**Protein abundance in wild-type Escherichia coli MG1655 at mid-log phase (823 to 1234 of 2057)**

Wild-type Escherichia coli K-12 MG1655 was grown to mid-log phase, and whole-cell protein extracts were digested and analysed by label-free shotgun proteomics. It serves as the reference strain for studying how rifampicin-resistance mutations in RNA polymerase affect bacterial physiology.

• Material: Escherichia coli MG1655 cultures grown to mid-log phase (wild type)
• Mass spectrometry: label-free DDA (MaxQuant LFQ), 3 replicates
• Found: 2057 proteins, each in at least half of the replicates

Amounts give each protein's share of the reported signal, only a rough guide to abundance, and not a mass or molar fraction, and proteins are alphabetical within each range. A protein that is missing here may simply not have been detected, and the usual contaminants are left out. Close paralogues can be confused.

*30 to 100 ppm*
• aas
• acuI
• ade
• agp
• aldB
• alr
• amiC
• amn
• ansA
• aphA
• arcB
• argD
• argP
• argR
• argT
• aroA
• aroC
• aroE
• aroH
• artJ
• artP
• asnB
• avtA
• azoR
• baeR
• bamE
• betB
• bisC
• bolA
• btuE
• cbpA
• cdh
• cfa
• chrR
• cirA
• cnu
• coaA
• coaD
• cobB
• cpdA
• cpdB
• cpxA
• cra
• creA
• csdA
• csdE
• cyaY
• cydB
• cydC
• cysB
• cysE
• cysG
• cysI
• cysJ
• cysP
• dadA
• dcd
• dcuA
• degQ
• dhaK
• dhaL
• dinI
• djlA
• dld
• dnaG
• dnaT
• dnaX
• dsbC
• dxr
• edd
• elaB
• emtA
• erfK
• eutL
• exbD
• exuR
• fadB
• fadD
• fadR
• fdnG
• fdoH
• fdoI
• fecE
• fhuC
• fiu
• fkpB
• flu
• folA
• folB
• frdA
• frmR
• ftsE
• ftsI
• ftsK
• ftsP
• fucU
• fumB
• gadC
• galK
• gatA
• gatB
• gatC
• gatZ
• gcvT
• gdhA
• ghrA
• glnB
• glnQ
• gloA
• gloB
• glpR
• glpX
• gltB
• gltI
• gmhB
• gph
• grxA
• gss
• gstB
• gutQ
• hdhA
• hemE
• hemG
• hemH
• hemN
• hemY
• hflD
• hha
• hinT
• hisB
• hisC
• hisG
• hsdR
• hslJ
• hybC
• iadA
• ibaG
• ibpA
• ilvB
• ilvE
• ispD
• ispU
• ivy
• katE
• kdgK
• lamB
• lepB
• lgt
• loiP
• lolA
• lolB
• lolD
• lolE
• lplA
• lptA
• lptE
• lptF
• lptG
• lpxC
• lpxL
• lpxM
• lpxT
• ltaE
• malE
• malP
• manZ
• mdoB
• mdoD
• metH
• metI
• mgsA
• miaA
• mltB
• moaB
• moaC
• modA
• modE
• mppA
• mrdA
• mrdB
• mscL
• msrC
• murF
• murI
• nadC
• nadR
• nagB
• nagC
• nagE
• nagZ
• nanR
• narL
• narP
• nemA
• nfo
• nhaB
• nlpD
• nsrR
• nudE
• nudF
• nudJ
• nupC
• nupX/psuT
• osmB
• panD
• panZ
• pbpG
• pcm
• pdxJ
• pepT
• pflA
• phoA
• phoU
• pldA
• plsC
• pntA
• poxB
• ppk
• ppnN
• ppx
• pqiB
• pqiC
• pqqU
• prfA
• proXp-y
• ptrA
• ptsP
• purE
• purF
• purM
• pyrE
• qorA
• qorB
• queC
• radA
• rarA
• ratA
• ratB
• rbsA
• rbsD
• rbsK
• rcnB
• rcsD
• rdsA
• recG
• recR
• relB
• rep
• rfaH
• rffH
• ribA
• ribD
• rimP
• rlhA
• rlmA
• rlmB
• rlmE
• rlmF
• rlpA
• rluF
• rna
• rnd
• rng
• rnhB
• rnt
• rob
• roxA
• rraA
• rseB
• rseP
• rsmE
• rsmF
• rsmI
• rsxC
• ruvB
• sapA
• sbcB
• selA
• selB
• serA
• serB
• slp
• slt
• slyA
• sodC
• speC
• spoT
• srkA
• sseB
• sspB
• sufA
• sufB
• sufC
• sufD
• sufS
• tabA
• tamB
• tas
• tatA
• tcdA
• tdcF
• tdk
• tehB
• thiB
• thrB
• tolA
• tolQ
• treB
• treC
• trkA
• trmH
• trmL
• trpA
• trpB
• truA
• trxC
• tsaB
• tsaC
• tyrA
• ubiF
• ubiI
• ubiK
• ucpA
• ugpB
• ushA
• uspE
• uspF
• uvrB
• uvrY
• uxuB
• waaA
• waaG
• waaQ
• waaS
• waaU
• waaY
• wecG
• xerD
• xseA
• yacG
• yadG
• yaeH
• yaeP
• yajO
• ybaK
• ybaL
• ybbA
• ybdG
• ybiV
• ycbX
• yccF
• yccU
• ycdX
• yceF
• yceH
• ycgL
• ychN
• yciT
• ycjW
• ydhF
• yeaY
• yebG
• yebO
• yebY
• yecF
• yecM
• yeeZ
• yeiR
• yejL
• yfaY
• yfaZ
• yfcD
• yfcL
• yfcZ
• yfdH
• yfdI
• yffB
• yffS
• yfgD
• yfgJ
• yggN
• ygiB
• ygiF
• ygiM
• ygiQ
• ygiW
• ygjP
• yhbS
• yhdE
• yheO
• yhhX
• yibT
• yieP
• yigB
• yigL
• yjbJ
• yjdC
• yjdM
• yjeI
• yjjA
• yniA
• yoaB
• yobA
• yojI
• yqfB
• yqjG
• yqjH
• yrdA
• yrfG
• ytfP
• zapD
• zntA